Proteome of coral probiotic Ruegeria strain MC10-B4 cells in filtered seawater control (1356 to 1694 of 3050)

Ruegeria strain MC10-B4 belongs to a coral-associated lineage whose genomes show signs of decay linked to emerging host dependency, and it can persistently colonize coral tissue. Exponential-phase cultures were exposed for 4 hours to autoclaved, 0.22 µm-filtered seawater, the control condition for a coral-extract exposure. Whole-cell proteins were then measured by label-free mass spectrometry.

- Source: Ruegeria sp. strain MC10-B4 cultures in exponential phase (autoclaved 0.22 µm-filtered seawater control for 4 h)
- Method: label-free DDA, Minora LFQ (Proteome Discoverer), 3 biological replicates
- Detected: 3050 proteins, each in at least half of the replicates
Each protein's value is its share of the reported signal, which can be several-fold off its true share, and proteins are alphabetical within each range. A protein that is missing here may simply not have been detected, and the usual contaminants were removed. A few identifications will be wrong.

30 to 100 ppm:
id,name
A5_00050,hypothetical protein
A5_00058,Ubiquinone/menaquinone biosynthesis C-methyltransferase UbiE
A5_00116,hypothetical protein
A5_00205,hypothetical protein
A5_00365,hypothetical protein
A5_00385,N-acetylmuramate/N-acetylglucosamine kinase
A5_00394,ATP-dependent protease subunit HslV
A5_00473,putative parvulin-type peptidyl-prolyl cis-trans isomerase
A5_00575,DNA polymerase I
A5_00652,HTH-type transcriptional regulator DmlR
A5_00666,Peroxiredoxin
A5_00692,Bifunctional purine biosynthesis protein PurH
A5_00795,Metalloprotease PmbA
A5_00843,putative lipoprotein YiaD
A5_00881,Elongation factor G
A5_00889,Cbb3-type cytochrome c oxidase subunit CcoP
A5_00904,50S ribosomal protein L10
A5_00937,30S ribosomal protein S14
A5_01041,putative phosphite transport system-binding protein PtxB
A5_01102,Fructose import ATP-binding protein FrcA
A5_01301,hypothetical protein
A5_01426,Ribose import ATP-binding protein RbsA
A5_01451,30S ribosomal protein S4
A5_01586,hypothetical protein
A5_01619,Transcriptional regulatory protein PmpR
A5_01682,Pyruvate carboxylase
A5_01716,Creatinase
A5_01757,3-methylmercaptopropionyl-CoA dehydrogenase
A5_01767,Trifunctional nucleotide phosphoesterase protein YfkN
A5_01941,Serine-pyruvate aminotransferase
A5_02003,Nicotinate-nucleotide--dimethylbenzimidazole phosphoribosyltransferase
A5_02042,DNA polymerase III PolC-type
A5_02165,Molybdenum cofactor insertion chaperone PaoD
A5_02234,HTH-type transcriptional regulator HdfR
A5_02286,Acyl-[acyl-carrier-protein]--UDP-N-acetylglucosamine O-acyltransferase
A5_02343,
A5_02364,Phosphate-specific transport system accessory protein PhoU
A5_02468,Indole-3-glycerol phosphate synthase
A5_02554,hypothetical protein
A5_02580,Protein tas
A5_02596,Nucleoside triphosphate pyrophosphohydrolase
A5_03206,3-hydroxy-3-isohexenylglutaryl-CoA/hydroxy-methylglutaryl-CoA lyase
A5_03218,hypothetical protein
A5_03535,Oxygen-dependent coproporphyrinogen-III oxidase
A5_03554,hypothetical protein
A5_03623,Fe/S biogenesis protein NfuA
A5_03627,Ribose import ATP-binding protein RbsA
A5_03670,hypothetical protein
A5_03733,30S ribosomal protein S21
A5_03764,Porphobilinogen deaminase
A5_03780,hypothetical protein
A5_04022,Putative phosphonates utilization ATP-binding protein PhnK
A5_04094,Aspartate/alanine antiporter
B4_00041,hypothetical protein
B4_00069,2-amino-5-chloromuconic acid deaminase
B4_00084,4-methylaminobutanoate oxidase (formaldehyde-forming)
B4_00111,Sulfite dehydrogenase subunit A
B4_00126,hypothetical protein
B4_00240,hypothetical protein
B4_00248,hypothetical protein
B4_00249,Nitrate/nitrite transporter NrtP
B4_00274,Ureidoglycolate lyase
B4_00411,hypothetical protein
B4_00415,hypothetical protein
B4_00421,Ribose import ATP-binding protein RbsA
B4_00433,ATP phosphoribosyltransferase regulatory subunit
B4_00436,Vitamin B12-dependent ribonucleoside-diphosphate reductase
B4_00553,L-lysine 6-oxidase
B4_00559,hypothetical protein
B4_00638,Glutathione-specific gamma-glutamylcyclotransferase
B4_00641,Peptidoglycan-associated lipoprotein
B4_00669,Alpha-D-ribose 1-methylphosphonate 5-triphosphate diphosphatase
B4_00672,N5-carboxyaminoimidazole ribonucleotide mutase
B4_00693,Glycerate dehydrogenase
B4_00746,hypothetical protein
B4_00812,Na(+)-translocating NADH-quinone reductase subunit C
B4_00835,Dihydrofolate synthase/folylpolyglutamate synthase
B4_00855,Quinolinate synthase A
B4_00860,hypothetical protein
B4_00885,Petrobactin import ATP-binding protein YclP
B4_00889,hypothetical protein
B4_00892,HTH-type transcriptional regulator RafR
B4_00916,Phosphoribosylglycinamide formyltransferase
B4_00921,Asparagine synthetase [glutamine-hydrolyzing] 1
B4_00938,hypothetical protein
B4_00946,hypothetical protein
B4_00950,hypothetical protein
B4_00956,hypothetical protein
B4_00974,Acetyl esterase
B4_00991,Ribosomal large subunit pseudouridine synthase B
B4_00997,hypothetical protein
B4_01022,KsdD-like steroid dehydrogenase
B4_01028,putative transcriptional regulatory protein
B4_01034,Choline-sulfatase
B4_01035,Oxygen-dependent choline dehydrogenase
B4_01056,hypothetical protein
B4_01058,DnaA regulatory inactivator Hda
B4_01079,23S rRNA (guanosine-2'-O-)-methyltransferase RlmB
B4_01082,putative protein YccU
B4_01085,Imidazole glycerol phosphate synthase subunit HisF
B4_01091,Histidine biosynthesis bifunctional protein HisB
B4_01149,hypothetical protein
B4_01156,3-oxoacyl-[acyl-carrier-protein] reductase FabG
B4_01172,Sensory histidine kinase/phosphatase NtrB
B4_01192,Aerobic cobaltochelatase subunit CobT
B4_01266,Protein-L-isoaspartate O-methyltransferase
B4_01296,Cold shock protein CspA
B4_01304,hypothetical protein
B4_01337,hypothetical protein
B4_01341,hypothetical protein
B4_01389,hypothetical protein
B4_01413,Outer membrane protein W
B4_01466,hypothetical protein
B4_01467,Thymidylate kinase
B4_01519,"Endo-1,3-1,4-beta-glycanase ExoK"
B4_01550,hypothetical protein
B4_01555,hypothetical protein
B4_01556,hypothetical protein
B4_01594,Glutathione S-transferase GST-6.0
B4_01595,Ribose-5-phosphate isomerase A
B4_01607,Exodeoxyribonuclease 7 large subunit
B4_01620,O-succinylhomoserine sulfhydrylase
B4_01651,putative protein YqeY
B4_01662,hypothetical protein
B4_01672,Lysophospholipase L2
B4_01681,Nicotinate-nucleotide--dimethylbenzimidazole phosphoribosyltransferase
B4_01690,hypothetical protein
B4_01698,HTH-type transcriptional regulator RutR
B4_01709,hypothetical protein
B4_01715,hypothetical protein
B4_01729,Regulatory protein AsnC
B4_01756,Sporulation initiation inhibitor protein Soj
B4_01796,Sarcosine oxidase subunit alpha
B4_01803,hypothetical protein
B4_01823,Hypoxanthine phosphoribosyltransferase
B4_01854,C4-dicarboxylate TRAP transporter small permease protein DctQ
B4_01859,Triosephosphate isomerase
B4_01865,Queuine tRNA-ribosyltransferase
B4_01875,Carnitinyl-CoA dehydratase
B4_01894,hypothetical protein
B4_01904,hypothetical protein
B4_01907,Cytochrome c-type biogenesis protein CcmE
B4_01938,hypothetical protein
B4_01948,hypothetical protein
B4_01950,Dimethylsulfonioproprionate demethylase DmdA
B4_01953,Isoprenyl transferase
B4_01965,Lipid-A-disaccharide synthase
B4_02002,hypothetical protein
B4_02021,3-dehydroquinate dehydratase
B4_02023,Rhamnolipids biosynthesis 3-oxoacyl-[acyl-carrier-protein] reductase
B4_02026,hypothetical protein
B4_02057,3-oxoacyl-[acyl-carrier-protein] synthase 2
B4_02072,Cysteine desulfurase IscS
B4_02078,GTP-binding protein TypA/BipA
B4_02081,hypothetical protein
B4_02084,hypothetical protein
B4_02086,Adaptive-response sensory-kinase SasA
B4_02134,hypothetical protein
B4_02138,Cysteine--tRNA ligase
B4_02158,Anthranilate synthase component 2
B4_02180,Osmolarity sensor protein EnvZ
B4_02187,6-phosphogluconolactonase
B4_02199,Pseudouridine kinase
B4_02201,hypothetical protein
B4_02207,hypothetical protein
B4_02230,hypothetical protein
B4_02241,hypothetical protein
B4_02255,Sec-independent protein translocase protein TatB
B4_02314,hypothetical protein
B4_02338,HTH-type transcriptional repressor NanR
B4_02356,Anhydro-N-acetylmuramic acid kinase
B4_02361,putative oxidoreductase
B4_02375,Segregation and condensation protein B
B4_02380,Arginine--tRNA ligase
B4_02383,Deoxyguanosinetriphosphate triphosphohydrolase-like protein
B4_02409,hypothetical protein
B4_02436,hypothetical protein
B4_02457,Serine acetyltransferase
B4_02487,hypothetical protein
B4_02506,hypothetical protein
B4_02511,Dimethlysulfonioproprionate lyase DddP
B4_02513,hypothetical protein
B4_02524,Lipid A biosynthesis lauroyltransferase
B4_02528,Thiol:disulfide interchange protein CycY
B4_02543,
B4_02552,Putative cytokinin riboside 5'-monophosphate phosphoribohydrolase
B4_02557,hypothetical protein
B4_02583,Precorrin-3B C(17)-methyltransferase
B4_02588,Precorrin-4 C(11)-methyltransferase
B4_02590,Uroporphyrinogen-III C-methyltransferase
B4_02591,hypothetical protein
B4_02594,Acetolactate synthase
B4_02610,"Selenide, water dikinase"
B4_02618,hypothetical protein
B4_02620,Dihydroorotate dehydrogenase (quinone)
B4_02637,hypothetical protein
B4_02638,Uracil phosphoribosyltransferase
B4_02642,Thymidine phosphorylase
B4_02645,hypothetical protein
B4_02650,NAD kinase
B4_02671,Octopine-binding periplasmic protein
B4_02683,hypothetical protein
B4_02704,hypothetical protein
B4_02753,hypothetical protein
B4_02782,Adenine phosphoribosyltransferase
B4_02808,hypothetical protein
B4_02824,Putative metal-sulfur cluster biosynthesis proteins YuaD
B4_02854,putative protein YcjX
B4_02860,Glyoxylate/hydroxypyruvate reductase A
B4_02864,Glyceraldehyde-3-phosphate dehydrogenase 2
B4_02879,Ribosome-binding ATPase YchF
B4_02906,Hemolysin C
B4_02909,hypothetical protein
B4_02912,hypothetical protein
B4_02923,3-oxoadipate enol-lactonase 2
B4_02956,Alpha-D-ribose 1-methylphosphonate 5-phosphate C-P lyase
B4_02958,Alpha-D-ribose 1-methylphosphonate 5-triphosphate synthase subunit PhnI
B4_02963,hypothetical protein
B4_02975,hypothetical protein
B4_02985,Nucleotide-binding protein
B4_03004,Ribonuclease 3
B4_03013,GTP pyrophosphokinase rsh
B4_03046,hypothetical protein
B4_03049,hypothetical protein
B4_03058,hypothetical protein
B4_03108,hypothetical protein
B4_03113,L-Ala-D/L-Glu epimerase
B4_03116,hypothetical protein
B4_03123,HTH-type transcriptional regulator McbR
B4_03137,5-oxoprolinase subunit A
B4_03144,Oxygen-dependent coproporphyrinogen-III oxidase
B4_03184,hypothetical protein
B4_03185,hypothetical protein
B4_03197,hypothetical protein
B4_03231,hypothetical protein
B4_03261,hypothetical protein
B4_03308,Phosphonoacetaldehyde dehydrogenase
B4_03322,hypothetical protein
B4_03378,"2-methoxy-6-polyprenyl-1,4-benzoquinol methylase, mitochondrial"
B4_03386,Biosynthetic arginine decarboxylase
B4_03397,hypothetical protein
B4_03412,hypothetical protein
B4_03443,hypothetical protein
B4_03467,5-dehydro-2-deoxygluconokinase
B4_03496,Bifunctional purine biosynthesis protein PurH
B4_03507,4-hydroxy-tetrahydrodipicolinate reductase
B4_03508,Ribosome-binding factor A
B4_03551,Endonuclease III
B4_03560,"2,4-dienoyl-CoA reductase"
B4_03619,Glyceraldehyde-3-phosphate dehydrogenase 3
B4_03631,HTH-type transcriptional repressor RspR
B4_03660,hypothetical protein
B4_03663,hypothetical protein
B4_03707,Leucine-responsive regulatory protein
B4_03720,hypothetical protein
B4_03721,Ribosomal RNA small subunit methyltransferase E
B4_03754,hypothetical protein
B4_03759,hypothetical protein
B4_03765,Gluconolactonase
B4_03810,Dihydroorotase
B4_03811,Dihydroorotase-like protein
B4_03813,hypothetical protein
B4_03820,Multidrug resistance protein MdtA
B4_03827,hypothetical protein
B4_03840,Molybdopterin molybdenumtransferase
B4_03868,Diaminopimelate decarboxylase
B4_03869,hypothetical protein
B4_03878,Cell division ATP-binding protein FtsE
B4_03880,hypothetical protein
B4_03905,Mesaconyl-CoA hydratase
B4_03916,Ethylmalonyl-CoA mutase
B4_03921,HTH-type quorum sensing-dependent transcriptional regulator VjbR
B4_03936,hypothetical protein
B4_03977,Glutamate--tRNA ligase 1
B4_03991,hypothetical protein
B4_04006,hypothetical protein
B4_04029,hypothetical protein
B4_04031,hypothetical protein
B4_04033,Putative pterin-4-alpha-carbinolamine dehydratase
B4_04034,hypothetical protein
B4_04152,hypothetical protein
B4_04154,hypothetical protein
B4_04155,hypothetical protein
B4_04276,Multidrug export protein EmrA
B4_04284,Oligopeptide transport system permease protein OppC
B4_04296,putative GST-like protein YibF
B4_04298,4-hydroxy-tetrahydrodipicolinate synthase
B4_04342,hypothetical protein
B4_04361,hypothetical protein
B4_04366,hypothetical protein
B4_04367,hypothetical protein
B4_04375,Chaperone protein DnaJ
B4_04395,33 kDa chaperonin
B4_04417,DNA mismatch repair protein MutS
B4_04418,Protein GrpE
B4_04432,Shikimate dehydrogenase (NADP(+))
B4_04482,Formate dehydrogenase iron-sulfur subunit
B4_04491,Ion-translocating oxidoreductase complex subunit B
B4_04498,Glutamate synthase
B4_04502,Biosynthetic peptidoglycan transglycosylase
B4_04506,Peptide methionine sulfoxide reductase MsrA 3
B4_04524,hypothetical protein
B4_04526,Protein YeeZ
B4_04544,hypothetical protein
B4_04565,hypothetical protein
B4_04663,hypothetical protein
B4_04696,hypothetical protein
B4_04731,putative enoyl-CoA hydratase echA8
B4_04733,Chromosomal replication initiator protein DnaA
B4_04738,DNA gyrase subunit B
B4_04755,hypothetical protein
B4_04775,hypothetical protein
B4_04824,Hydroxyisobutyraldehyde dehydrogenase
B4_04839,Diaminopropionate ammonia-lyase
B4_04860,D-3-phosphoglycerate dehydrogenase
B4_04863,hypothetical protein
B4_04887,Succinyl-diaminopimelate desuccinylase
B4_05033,hypothetical protein
B4_05150,IS481 family transposase ISAzs36
B4_05300,Protein virC1
B4_05343,hypothetical protein
B4_05385,Carnitine monooxygenase oxygenase subunit
B4_05426,hypothetical protein
B4_05599,Porin
B4_05701,hypothetical protein
BG7_00017,Pyridoxine/pyridoxamine 5'-phosphate oxidase
BG7_00251,hypothetical protein
BG7_00264,hypothetical protein
BG7_00293,DNA-binding transcriptional activator DecR
BG7_00461,hypothetical protein
BG7_00562,"6,7-dimethyl-8-ribityllumazine synthase"
BG7_01119,Glucose-6-phosphate 1-dehydrogenase
BG7_01144,Threonine synthase
BG7_01173,Bifunctional protein FolD protein
BG7_01342,Phosphoenolpyruvate carboxykinase (ATP)
BG7_01590,Ribonuclease BN
BG7_02309,Branched-chain-amino-acid aminotransferase
BG7_03199,3-methylmercaptopropionyl-CoA dehydrogenase
BG7_03547,hypothetical protein